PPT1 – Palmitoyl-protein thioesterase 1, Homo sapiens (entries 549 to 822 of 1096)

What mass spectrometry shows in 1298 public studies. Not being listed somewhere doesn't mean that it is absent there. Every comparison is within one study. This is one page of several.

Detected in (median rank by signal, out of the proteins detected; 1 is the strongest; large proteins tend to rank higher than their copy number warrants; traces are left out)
  293T cells  #2100 of 5400 (2 studies, 1900 to 2300)
  amniotic fluid cells  #1500 of 2700 (1 study)
  H226 cells  #1600 of 3100 (1 study)
  HepaRG cells  #1300 of 2200 (2 studies, 1200 to 1500)
  Ewing sarcoma xenograft tumors (Homo sapiens with Mus musculus)  #2100 of 5600 (1 study)
  iPSC-derived neuronal cells  #2500 of 7600 (1 study)
  OE33 cells  #2000 of 4600 (2 studies, 1600 to 2300)
  RCC4 cells  #2300 of 6300 (1 study)
  Caki-1 cells  #1700 of 3400 (1 study)
  monocytes (Homo sapiens with Zika virus)  #1600 of 2800 (1 study)
  SNU-C5 cells (Homo sapiens with Escherichia coli)  #2800 of 9100 (1 study)
  jejunal mucosa  #2300 of 6400 (1 study)
  tumor pericytes  #2200 of 5600 (1 study)
  SW48 cells  #1700 of 3400 (1 study)
  RT-112 cells  #1500 of 2600 (1 study)
  honeycomb cyst airway  #1800 of 3500 (1 study)
  SK-N-SH cells (Homo sapiens with West Nile virus)  #1700 of 3200 (1 study)
  HUVEC-CS cells  #2300 of 5900 (1 study)
  ascending colon  #1400 of 2300 (1 study)
  HMy2.C1R cells  #2600 of 7700 (1 study)
  hepatocyte spheroids  #1700 of 3200 (1 study)
  MDA-MB-231-LM2 cells  #2200 of 5600 (1 study)
  stem cell-derived cardiomyocyte aggregates  #1900 of 4000 (1 study)
  intracellular in epithelial cells (Pseudomonas aeruginosa with Homo sapiens)  #1900 of 4200 (1 study)
  NBL-S cells  #1900 of 3900 (1 study)
  regulatory T cells  #1700 of 3100 (1 study)
  colon  #2000 of 4400 (5 studies, 1400 to 2900)
  NCI-H929 cells  #2800 of 8500 (1 study)
  endothelial cells  #2000 of 4300 (1 study)
  BT-20 cells  #2300 of 6000 (2 studies, 950 to 3700)
  143B cells  #2000 of 4500 (1 study)
  fibroblasts (Homo sapiens with human cytomegalovirus)  #2400 of 6600 (1 study)
  ACHN cells  #1800 of 3400 (1 study)
  LS1034 cells  #2700 of 7900 (1 study)
  VM-Cub-1 cells  #1500 of 2400 (1 study)
  Hs 578T cells  #2300 of 5600 (2 studies, 1900 to 2700)
  BT-549 cells  #2300 of 5900 (2 studies, 2300 to 2400)
  SNU-C5 cells  #2700 of 8000 (1 study)
  MIA PaCa-2 cells  #2400 of 6100 (8 studies, middle half 2200 to 2800)
  HCT116 cells  #2300 of 5900 (26 studies, middle half 1700 to 2900)
  BT12 cells  #1500 of 2400 (1 study)
  U-87 MG cells  #2700 of 7900 (2 studies, 1800 to 3600)
  naive T cells  #2300 of 5400 (1 study)
  SK-N-BE(2) cells (Homo sapiens with Human alphaherpesvirus 3)  #2300 of 5600 (1 study)
  myotubes  #1800 of 3500 (2 studies, 1400 to 2200)
  hematopoietic stem cells  #1800 of 3500 (1 study)
  MCF7 and T47D cells  #2700 of 7400 (1 study)
  neuroblastoma cells  #1900 of 3800 (1 study)
  primary hepatocytes  #2300 of 5400 (2 studies, 1800 to 2800)
  gingival fibroblasts (Homo sapiens with Human alphaherpesvirus 1)  #2200 of 5200 (1 study)
  luminal progenitor cells  #2400 of 5800 (1 study)
  colorectal adenoma  #2200 of 5200 (2 studies, 2100 to 2400)
  RPE1 cells  #1900 of 3800 (4 studies, 1100 to 2600)
  RKO cells  #2600 of 7000 (5 studies, 1500 to 4600)
  temporal artery  #2000 of 4200 (1 study)
  Calu-3 cells  #2700 of 7400 (2 studies, 1900 to 3500)
  HaCaT cells (Homo sapiens with Human alphaherpesvirus 1)  #2400 of 5800 (1 study)
  SUIT-2 cells  #1600 of 2500 (1 study)
  A-498 cells  #2700 of 7400 (1 study)
  ALL-SIL cells  #1800 of 3300 (1 study)
  cancer-associated fibroblasts  #2600 of 6700 (2 studies, 2000 to 3200)
  keratinocytes  #2100 of 4200 (5 studies, 1100 to 2600)
  PL45 cells  #1600 of 2500 (1 study)
  MRC-5 cells  #1900 of 3500 (1 study)
  placenta  #1600 of 2500 (1 study)
  KURAMOCHI cells  #2300 of 5100 (1 study)
  UM-UC-3 cells  #2100 of 4100 (2 studies, 1300 to 2800)
  esophagus  #2200 of 4700 (2 studies, 1800 to 2600)
  dental pulp stem cells  #2100 of 4400 (1 study)
  jejunal enteroids  #2700 of 6700 (1 study)
  OVSAHO cells  #2300 of 5000 (1 study)
  HFF-1 cells  #2400 of 5400 (3 studies, 2100 to 2600)
  foreskin fibroblasts  #1800 of 3000 (3 studies, 1800 to 3500)
  BJ-5ta cells  #2600 of 6400 (1 study)
  esophageal epithelium  #1600 of 2500 (1 study)
  RC-K8 cells  #2900 of 7800 (1 study)
  MKN45 cells  #1600 of 2400 (1 study)
  conventional CD4+ T cells  #1800 of 3000 (1 study)
  NALM-6 cells  #3000 of 8100 (1 study)
  occipital artery  #2100 of 4200 (1 study)
  cortical plate  #1700 of 2600 (1 study)
  osteosarcoma cells  #2800 of 7100 (1 study)
  AMO-1 cells  #2100 of 3900 (2 studies, 1400 to 2800)
  cytotrophoblast progenitor cells  #1800 of 2900 (1 study)
  skeletal muscle myotubes  #2000 of 3400 (2 studies, 1800 to 2200)
  SiHa cells (Homo sapiens with Human papillomavirus type 16)  #2100 of 3900 (1 study)
  skin  #1800 of 2900 (5 studies, 1000 to 2500)
  alveolar type 2 epithelial cells  #1700 of 2600 (1 study)
  Huh7 cells (Homo sapiens with SARS coronavirus)  #2700 of 6500 (1 study)
  NLF cells  #2000 of 3600 (1 study)
  HFFF2 cells (Homo sapiens with Human betaherpesvirus 5)  #2800 of 6800 (1 study)
  H460 cells  #2400 of 4800 (2 studies, 1100 to 3600)
  coronary artery smooth muscle cells  #2100 of 3600 (2 studies, 1700 to 2400)
  A549 cells  #2700 of 6300 (21 studies, middle half 2300 to 3100)
  HFF-1 cells (Homo sapiens with Human betaherpesvirus 5)  #2400 of 5100 (1 study)
  GAMG cells  #2900 of 7000 (2 studies, 1800 to 3900)
  sperm  #2500 of 5000 (4 studies, 810 to 4900)
  H4 neuroglioma cells  #2000 of 3500 (1 study)
  SCC13 cells  #2300 of 4400 (1 study)
  low-density neutrophils  #1900 of 3100 (1 study)
  giant cell tumor of bone cells  #3000 of 7000 (1 study)
  pleura  #2600 of 5500 (1 study)
  DU145 cells  #2800 of 6200 (2 studies, 1600 to 4000)
  IGROV1 cells  #2500 of 5200 (1 study)
  trophectoderm stem cells  #1900 of 3000 (1 study)
  BT40 cells  #2400 of 4600 (1 study)
  naive pluripotent stem cells  #2300 of 4300 (1 study)
  muscle-tendon tissue  #2000 of 3000 (1 study)
  hippocampal graft (Homo sapiens with Mus musculus)  #3100 of 7600 (1 study)
  kidney tubules  #2500 of 5000 (1 study)
  DKFZ-BT40 cells  #2700 of 5600 (1 study)
  intestinal epithelial cell monolayers  #2700 of 5500 (1 study)
  fibroblasts  #3000 of 7000 (4 studies, 1800 to 4500)
  jejunal enterocytes  #2800 of 6200 (1 study)
  skin fibroblasts  #2400 of 4400 (5 studies, 2000 to 4300)
  SK-MEL-147 cells  #3200 of 8000 (1 study)
  ECRF24 cells  #2100 of 3300 (1 study)
  olfactory neuroepithelial cells  #2000 of 2900 (1 study)
  NCI-H838 cells  #2100 of 3100 (1 study)
  cardiac microtissues  #2000 of 2800 (1 study)
  colon submucosa/wall  #2000 of 3000 (1 study)
  SNU-423 cells  #3000 of 6600 (1 study)
  bronchial epithelial cells  #2800 of 5500 (1 study)
  bronchial epithelial cells (Homo sapiens with Severe acute respiratory syndrome coronavirus 2)  #2800 of 5400 (1 study)
  liver spheroids  #2900 of 5900 (1 study)
  adipose-derived stem cells  #2100 of 3100 (1 study)
  SW1990 cells  #3200 of 7000 (1 study)
  MM.1S cells  #3000 of 6400 (6 studies, 1200 to 3700)
  brown adipocytes  #2100 of 3100 (1 study)
  oral squamous cell carcinoma  #2600 of 4600 (1 study)
  bronchial epithelial cells (Homo sapiens with Severe acute respiratory syndrome-related coronavirus)  #2800 of 5400 (1 study)
  H1975 cells  #2100 of 3000 (1 study)
  blood neutrophils  #2500 of 4200 (4 studies, 1500 to 3300)
  HFFF-TERT fibroblasts  #3200 of 6900 (2 studies, 2800 to 3600)
  OCI-Ly1 cells  #3400 of 7900 (1 study)
  soleus muscle  #2600 of 4700 (2 studies, 2100 to 3100)
  bladder cancer cell lines  #2700 of 4900 (1 study)
  pheochromocytoma cells  #2300 of 3600 (1 study)
  kidney tubulointerstitium  #3200 of 6800 (1 study)
  HFFF2 cells  #3200 of 6700 (1 study)
  ovarian carcinoma  #2600 of 4400 (1 study)
  skeletal muscle  #2400 of 3700 (2 studies, 2200 to 2600)
  Calu-3 cells (Homo sapiens with Severe acute respiratory syndrome coronavirus 2)  #3400 of 7400 (3 studies, 2500 to 3700)
  NCI-H1975 cells  #3500 of 7900 (1 study)
  A549 cells (Homo sapiens with Influenza B virus)  #2900 of 5300 (1 study)
  limbal epithelial stem cells  #2600 of 4100 (1 study)
  A549-ACE2 cells  #3100 of 5700 (2 studies, 2300 to 3800)
  HFFF-TERT fibroblasts (Homo sapiens with Vaccinia virus)  #3400 of 6900 (2 studies, 3300 to 3500)
  Tig120 fibroblasts  #2400 of 3500 (1 study)
  mature monocyte-derived dendritic cells  #2500 of 3800 (1 study)
  A549-hACE2 cells  #3400 of 6700 (1 study)
  A549 cells (Homo sapiens with Severe acute respiratory syndrome coronavirus 2)  #3200 of 6000 (2 studies, 2300 to 4100)
  A549-hACE2 cells (Homo sapiens with Severe acute respiratory syndrome coronavirus 2)  #3400 of 6700 (1 study)
  monocyte-derived mature dendritic cells  #2600 of 3900 (1 study)
  PSN1 cells  #4000 of 8900 (1 study)
  LM2 cells  #3600 of 7400 (1 study)
  ovarian clear cell carcinoma cells  #3300 of 6100 (1 study)
  pelvis  #3100 of 5400 (1 study)
  IMR-90 cells  #3700 of 7500 (1 study)
  bone marrow mesenchymal stem cells  #3200 of 5500 (2 studies, 2800 to 3600)
  skull  #3100 of 5100 (1 study)
  HFFF-TERT fibroblasts (Homo sapiens with Human betaherpesvirus 5)  #3600 of 7000 (2 studies, 3100 to 4200)
  osteoblasts  #3700 of 7100 (1 study)
  ES-2 cells  #3100 of 4800 (1 study)
  T2 cells  #3000 of 4700 (1 study)
  cultured breast cell line  #3700 of 6900 (1 study)
  LM3 cells  #3300 of 5300 (1 study)
  lung microvascular endothelial cells  #3100 of 4600 (1 study)
  vertebra  #3500 of 5700 (1 study)
  K029A cells  #3700 of 6600 (1 study)
  HCCLM3 cells  #3500 of 5800 (1 study)
  fibroblasts (Homo sapiens with Human betaherpesvirus 5)  #3800 of 6900 (1 study)
  A549 cells (Homo sapiens with Influenza A virus)  #3900 of 7100 (4 studies, 2700 to 4900)
  fibroblasts (Homo sapiens with Murine respirovirus)  #4000 of 7300 (1 study)
  AsPC-1 cells  #3500 of 5300 (2 studies, 2800 to 4100)
  mesangial cells  #4000 of 6800 (1 study)
  JeKo-1 cells  #3600 of 5500 (1 study)
  A549-ACE2 cells (Homo sapiens with Severe acute respiratory syndrome coronavirus 2)  #3700 of 5700 (3 studies, 2600 to 4200)
  A549-ACE2 cells (Homo sapiens with Severe acute respiratory syndrome-related coronavirus)  #3800 of 5700 (1 study)
  Flp-In T-REx 293 cells  #4600 of 8300 (1 study)
  metastatic pancreatic ductal adenocarcinoma tumor  #4300 of 7000 (1 study)
  colon organoids  #4300 of 6800 (1 study)
  urothelial cells  #4600 of 7500 (1 study)
  tumor  #4300 of 6200 (1 study)
  urothelial cells (Homo sapiens with BK polyomavirus)  #4700 of 7500 (1 study)
  1BR3-hTERT cells  #4700 of 7400 (1 study)
  renal proximal tubular epithelial cells (Homo sapiens with BK polyomavirus)  #4800 of 7500 (1 study)
  renal proximal tubular epithelial cells  #4800 of 7500 (1 study)

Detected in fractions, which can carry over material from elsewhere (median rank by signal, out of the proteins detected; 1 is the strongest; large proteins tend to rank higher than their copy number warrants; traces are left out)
  THP-1 cells, culture medium  #30 of 2000 (1 study)
  HEK293T cells, lysosomes  #73 of 2700 (1 study)
  K562 cells, mitochondria insoluble fraction  #78 of 2700 (1 study)
  NGP cells, plasma membrane  #110 of 5500 (1 study)
  SH-SY5Y cells, plasma membrane  #130 of 4600 (1 study)
  NBL-S cells, plasma membrane  #170 of 4800 (1 study)
  NB-EBC1 cells, plasma membrane  #180 of 5000 (1 study)
  K562 cells, lysosomes  #160 of 3700 (1 study)
  IMR-5 cells, plasma membrane  #190 of 4500 (1 study)
  U2OS cells, mitochondrial membranes  #180 of 3600 (1 study)
  SK-N-AS cells, plasma membrane  #230 of 4400 (1 study)
  SK-N-BE(2)-C cells, plasma membrane  #240 of 4900 (1 study)
  IMR-90 cells, lysosomes  #130 of 1300 (1 study)
  P493-6 cells, membranes  #180 of 2700 (1 study)
  substantia nigra, neuromelanin granules  #160 of 1800 (1 study)
  THP-1 macrophages, lipid droplets  #170 of 1600 (1 study)
  JEG-3 cells, extracellular vesicles  #180 of 1600 (1 study)
  KM12L4a cells, culture medium  #240 of 2700 (1 study)
  NLF cells, plasma membrane  #330 of 4300 (1 study)
  HEK293 cells, culture medium  #180 of 1300 (1 study)
  K562 cells, mitochondria soluble fraction  #240 of 2200 (1 study)
  JEG-3 cells, extracellular vesicles (Homo sapiens with Zika virus)  #210 of 1600 (1 study)
  3D bone model, culture medium  #260 of 2300 (1 study)
  MIA PaCa-2 cells, culture medium  #290 of 2500 (3 studies, 140 to 420)
  colorectal cancer organoids, culture medium  #350 of 3700 (1 study)
  breast cancer cell lines, culture medium  #220 of 1500 (1 study)
  SHEP21N cells, membranes  #350 of 3200 (1 study)
  LN-308 cells, culture medium  #200 of 1100 (1 study)
  HEK293T cells, culture medium  #250 of 1600 (1 study)
  U2OS cells, mitochondria-enriched membranes  #420 of 3900 (1 study)
  A549 cells, late endosomes (Homo sapiens with Influenza A virus)  #580 of 7200 (1 study)
  THP-1 macrophages, culture medium  #240 of 1200 (3 studies, 130 to 260)
  C-33 A cells, cytoplasm  #340 of 2300 (1 study)
  SW1573 cells, culture medium  #230 of 970 (1 study)
  K562 cells, mitochondria  #430 of 3100 (1 study)
  H2228 cells, culture medium  #280 of 1300 (1 study)
  Kelly cells, plasma membrane  #440 of 3400 (1 study)
  MCF7 cells, membrane and organelle fraction  #330 of 1800 (1 study)
  HT-29 cells, culture medium  #380 of 2200 (1 study)
  NCCIT cells, membranes  #480 of 3400 (1 study)
  substantia nigra pars compacta, neuromelanin granules  #290 of 1200 (1 study)
  A431 cells, culture medium  #300 of 1100 (1 study)
  urine, extracellular vesicles  #460 of 2700 (3 studies, 330 to 600)
  COLO 205 cells, culture medium  #430 of 2200 (1 study)
  frontal cortex, aggregate-depleted supernatant  #360 of 1500 (1 study)
  brain microvascular endothelial cells, extracellular vesicles  #440 of 2200 (2 studies, 300 to 580)
  HCT116 cells, membranes  #600 of 3800 (1 study)
  fibroblasts, culture medium  #360 of 1300 (1 study)
  PANC-1 cells, culture medium  #450 of 2000 (2 studies, 120 to 780)
  HAP1 cells, mitochondria  #530 of 2700 (1 study)
  K562 cells, lysosomal insoluble fraction  #620 of 3600 (1 study)
  Caco-2 cells, culture medium  #480 of 2200 (1 study)
  HEK293T cells, SEC61b-positive ER membrane vesicles  #440 of 1700 (1 study)
  U2OS cells, mitochondria  #490 of 2100 (1 study)
  SUIT-2 cells, culture medium  #460 of 1900 (1 study)
  MDA-MB-231 cells, extracellular vesicles  #470 of 1900 (1 study)
  HEK293F cells, cytoplasm  #820 of 5700 (1 study)
  cerebrospinal fluid, bead-enriched fraction  #430 of 1500 (1 study)
  MDA-MB-231 cells, culture medium  #600 of 2800 (2 studies, 460 to 750)
  BxPC-3 cells, culture medium  #580 of 2600 (1 study)
  pancreatic ductal adenocarcinoma cells, secretome  #640 of 3100 (1 study)
  HEK293T cells, mitochondria  #610 of 2800 (1 study)
  Man-13 embryonic stem cells, culture medium  #560 of 2300 (1 study)
  SH-SY5Y cells, mitochondria  #640 of 3000 (1 study)
  MDA-MB-231 cells, membranes  #780 of 4300 (1 study)
  HPDE cells, culture medium  #530 of 2000 (1 study)
  MIHA cells, extracellular vesicles  #510 of 1800 (1 study)
  retinal pigment epithelium, mitochondria-enriched fraction  #790 of 4100 (1 study)
  HNSCC cell lines, culture medium  #700 of 3000 (1 study)
  umbilical vein endothelial cells, mitochondria  #710 of 2900 (1 study)
  RKO cells, culture medium  #620 of 2200 (1 study)
  rhabdomyosarcoma cells, membranes  #900 of 4500 (1 study)
  colorectal cancer cell lines, culture medium  #860 of 4100 (1 study)
  angular gyrus, sarkosyl-insoluble fraction  #880 of 4000 (1 study)
  angular gyrus, Sarkosyl-soluble fraction  #890 of 4000 (1 study)
  MDA-MB-468 cells, culture medium  #710 of 2400 (1 study)
  neuroblastoma xenograft, plasma membrane  #950 of 4300 (1 study)
  HEK293F cells, microsomes  #860 of 3500 (1 study)
  HEK293 cells, mitochondria  #900 of 3400 (5 studies, 420 to 2000)
  pancreatic cancer cell lines, culture medium  #1000 of 4100 (1 study)
  induced pluripotent stem cells, mitochondria-enriched membranes  #920 of 3300 (1 study)
  HCT116 cells, cytoplasm  #930 of 3200 (1 study)
  cerebral cortex, synaptoneurosomes  #1200 of 5400 (1 study)
  HEK293 cells, soluble fraction  #1200 of 4300 (1 study)
  HBEC34-KT cells, culture medium  #1300 of 5000 (1 study)
  lung cancer cell lines, culture medium  #1200 of 4100 (1 study)